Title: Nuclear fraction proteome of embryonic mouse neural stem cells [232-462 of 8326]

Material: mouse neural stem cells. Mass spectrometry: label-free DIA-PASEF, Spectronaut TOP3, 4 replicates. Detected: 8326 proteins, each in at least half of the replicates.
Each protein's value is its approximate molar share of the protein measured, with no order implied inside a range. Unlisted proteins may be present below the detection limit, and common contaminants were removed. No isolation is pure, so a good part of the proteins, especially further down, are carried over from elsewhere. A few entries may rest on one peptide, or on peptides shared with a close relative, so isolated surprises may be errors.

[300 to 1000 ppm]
Acat1  known location: mitochondrion
Aco2  known location: mitochondrion
Actl6a  known location: nucleus
Add1  known location: cytoplasm and cytoskeleton
Afdn  known location: cell junction and adherens junction
Ap2b1  known location: cell membrane and membrane
Ap2m1  known location: cell membrane and membrane
Ap2s1  known location: cell membrane and membrane
Apex1  known location: nucleus and nucleolus
Arvcf  known location: cell junction and adherens junction
Asxl1  known location: nucleus
Atp1a1  known location: cell membrane and basolateral cell membrane
Atp2a2  known location: endoplasmic reticulum and sarcoplasmic reticulum membrane
Atp5f1c  known location: mitochondrion
Atp5mf  known location: mitochondrion
Baz1b  known location: nucleus
Brd3  known location: nucleus and chromosome
Brd4  known location: nucleus and chromosome
Bsg  known location: cell membrane and photoreceptor inner segment
Bzw2  known location: cytoplasm
Calr  known location: endoplasmic reticulum and cytoplasm
Canx  known location: endoplasmic reticulum and mitochondrion
Caprin1  known location: cytoplasm and cytoplasmic ribonucleoprotein granule
Cbx1  known location: nucleus
Cdc73  known location: nucleus
Cdca8  known location: nucleus and nucleolus
Celf1  known location: nucleus and cytoplasm
Cltc  known location: cytoplasmic vesicle membrane and membrane
Cntfr  known location: cell membrane
Coro1c  known location: cell membrane and cell projection
Cox4i1  known location: mitochondrion
Cox6c  known location: mitochondrion
Cpsf1  known location: nucleus and nucleoplasm
Cpsf2  known location: nucleus
Cpsf3  known location: nucleus
Cpsf6  known location: nucleus and nucleoplasm
Cpsf7  known location: nucleus and cytoplasm
Cstf2  known location: nucleus
Cstf3  known location: nucleus
Ctbp1  known location: cytoplasm and nucleus
Ctnnb1  known location: cytoplasm and nucleus
Ctnnbl1  known location: nucleus
Cxadr  known location: cell membrane and basolateral cell membrane
Cycs  known location: mitochondrion
Dach1  known location: nucleus
Dazap1  known location: cytoplasm and nucleus
Ddb1  known location: cytoplasm and nucleus
Ddost  known location: endoplasmic reticulum
Ddx1  known location: nucleus and cytoplasm
Ddx42  known location: cytoplasm and nucleus
Dkc1  known location: nucleus and nucleolus
Dnajc8  known location: nucleus
Dnajc9  known location: nucleus and cytoplasm
Dnmt3a  known location: nucleus and chromosome
Dpy30  known location: nucleus and Golgi
Dpysl2  known location: cytoplasm and cytosol
Dync1h1  known location: cytoplasm and cytoskeleton
Edf1  known location: cytoplasm and nucleus
Eef2  known location: cytoplasm and nucleus
Ehmt1  known location: nucleus and chromosome
Eif2s2  known location: cytoplasm and cytosol
Emd  known location: nucleus
Eno1  known location: cytoplasm and cell membrane
Fau  known location: nucleus and cytoplasm
Fbxw8  known location: cytoplasm and perinuclear region
Fh  known location: mitochondrion and cytoplasm
Fkbp3  known location: nucleus
Ganab  known location: endoplasmic reticulum and Golgi
Gatad2a  known location: nucleus and chromosome
Gatad2b  known location: nucleus and chromosome
Glg1  known location: cell membrane and Golgi
Gnai2  known location: cytoplasm and cytoskeleton
Gng4  known location: cell membrane
Gng5  known location: cell membrane
Gon4l  known location: nucleus
Got2  known location: mitochondrion and cell membrane
Gpc1  known location: cell membrane and endosome
Hadha  known location: mitochondrion
Hadhb  known location: mitochondrion and endoplasmic reticulum
Hdac1  known location: nucleus
Hdgf  known location: nucleus and cytoplasm
Hdgfl2  known location: cytoplasm and nucleus
Hells  known location: nucleus
Hmgn5  known location: nucleus
Hnrnpll
Hnrnpul1  known location: nucleus
Hsd17b4  known location: peroxisome
Hspa9  known location: mitochondrion and nucleus
Idh2  known location: mitochondrion
Igf2bp1  known location: nucleus and cytoplasm
Iws1  known location: nucleus
Kdelr2  known location: endoplasmic reticulum and Golgi
Kdm1a  known location: nucleus and chromosome
Khdrbs3  known location: nucleus
Kif4  known location: nucleus and chromosome
Lbr  known location: nucleus and cytoplasm
Ldha  known location: cytoplasm
Lig1  known location: nucleus
Map2  known location: cytoplasm and cytoskeleton
Mbd3  known location: nucleus and chromosome
Mcm2  known location: nucleus and chromosome
Mcm3  known location: nucleus and chromosome
Mcm5  known location: nucleus and chromosome
Mcm6  known location: nucleus and chromosome
Mdc1  known location: nucleus and chromosome
Mdk  known location: secreted
Metap2  known location: cytoplasm
Mki67  known location: chromosome and nucleus
Mrto4  known location: nucleus and nucleolus
Msi1  known location: cytoplasm and nucleus
Mtrex  known location: nucleus and nucleoplasm
Myo1b
Nap1l1  known location: nucleus and cytoplasm
Ncoa5  known location: nucleus
Ndufa4  known location: mitochondrion
Nes
Nhp2  known location: nucleus and nucleolus
Nudt16l1  known location: nucleus
Nup214  known location: nucleus and nuclear pore complex
Nup98  known location: nucleus and nuclear pore complex
Nxf1  known location: nucleus and nucleoplasm
Ogt  known location: cytoplasm and nucleus
Pa2g4  known location: cytoplasm and nucleus
Paics
Pan2  known location: cytoplasm and p-body
Pdia4  known location: endoplasmic reticulum and melanosome
Pds5a  known location: nucleus
Pkm  known location: cytoplasm and nucleus
Poldip3  known location: nucleus and cytoplasm
Polr2a  known location: nucleus and cytoplasm
Polr2b  known location: nucleus
Ppp1ca  known location: cytoplasm and nucleus
Prmt1  known location: nucleus and nucleoplasm
Prpf3  known location: nucleus
Prpf31  known location: nucleus and cajal body
Prpf38a  known location: nucleus
Prpf40a  known location: nucleus
Prpf6  known location: nucleus and nucleoplasm
Puf60  known location: nucleus
Rack1  known location: cell membrane and cytoplasm
Rad21  known location: nucleus and chromosome
Raver1  known location: nucleus and cytoplasm
Rbbp7  known location: nucleus
Rbm10  known location: nucleus
Rbm15  known location: nucleus and nucleoplasm
Rbm17  known location: nucleus
Rbm5  known location: nucleus
Rcor2  known location: nucleus
Rfc3  known location: nucleus
Rfc4  known location: nucleus
Rnaseh1  known location: cytoplasm
Rnps1  known location: nucleus and cytoplasm
Rock2  known location: cytoplasm and cell membrane
Rpa1  known location: nucleus and pml body
Rpl10a  known location: cytoplasm
Rpl11  known location: nucleus and nucleolus
Rpl12  known location: cytoplasm
Rpl13a  known location: cytoplasm
Rpl14  known location: cytoplasm
Rpl17  known location: cytoplasm
Rpl22  known location: cytoplasm
Rpl23  known location: cytoplasm
Rpl27  known location: cytoplasm and cytosol
Rpl31  known location: cytoplasm
Rpl36  known location: cytoplasm and cytosol
Rpl5  known location: cytoplasm and nucleus
Rpl7a  known location: cytoplasm
Rpl9  known location: cytoplasm
Rplp0  known location: nucleus and cytoplasm
Rpn1  known location: endoplasmic reticulum
Rpn2  known location: endoplasmic reticulum
Rprd1b  known location: nucleus
Rps16  known location: cytoplasm and nucleus
Rps20  known location: cytoplasm
Rps3a  known location: cytoplasm and nucleus
Rps4x  known location: cytoplasm and nucleus
Rps5  known location: cytoplasm and nucleus
Rps6  known location: cytoplasm and nucleus
Rps9  known location: cytoplasm and nucleus
Rpsa  known location: cell membrane and cytoplasm
Rrp1b  known location: nucleus and nucleolus
Sap18  known location: nucleus and cytoplasm
Sart1  known location: nucleus
Sec61b  known location: endoplasmic reticulum
Septin11  known location: cytoplasm and cytoskeleton
Septin7  known location: cytoplasm and chromosome
Septin9  known location: cytoplasm and cytoskeleton
Sf1  known location: nucleus
Sf3a1  known location: nucleus
Sf3a2  known location: nucleus
Sf3b4  known location: nucleus
Sf3b6  known location: nucleus
Sh3bp5  known location: cytoplasmic vesicle membrane and mitochondrion
Sik3  known location: cytoplasm
Sin3a  known location: nucleus and nucleolus
Slc3a2  known location: apical cell membrane and cell membrane
Smarca2  known location: nucleus
Smarcc1  known location: nucleus and cytoplasm
Smarcc2  known location: nucleus
Smarce1  known location: nucleus
Smchd1  known location: chromosome
Smu1  known location: cytoplasm and nucleus
Snd1  known location: cytoplasm and nucleus
Snrpb2  known location: nucleus
Snrpd1  known location: cytoplasm and cytosol
Son  known location: nucleus
Srrm1  known location: nucleus
Srsf2  known location: nucleus and nucleoplasm
Srsf5  known location: nucleus
Strbp  known location: cytoplasm and cytoskeleton
Tcerg1  known location: nucleus
Tcof1  known location: nucleus and nucleolus
Thoc1  known location: nucleus and nucleoplasm
Thoc2  known location: nucleus and cytoplasm
Tpr  known location: nucleus and nuclear pore complex
Trip12  known location: nucleus and nucleoplasm
Trmt2a  known location: cytoplasm and cytosol
U2surp  known location: nucleus
Ubtf  known location: nucleus and nucleolus
Uhrf1  known location: nucleus
Uqcrc1  known location: mitochondrion
Uqcrc2  known location: mitochondrion
Wbp11  known location: nucleus and cytoplasm
Wdr18  known location: nucleus and nucleolus
Wdr5  known location: nucleus
Wiz  known location: nucleus
Xab2  known location: nucleus
Xrn2  known location: nucleus and nucleolus
Ywhae  known location: nucleus and cytoplasm
Znf326  known location: nucleus
Znf638  known location: nucleus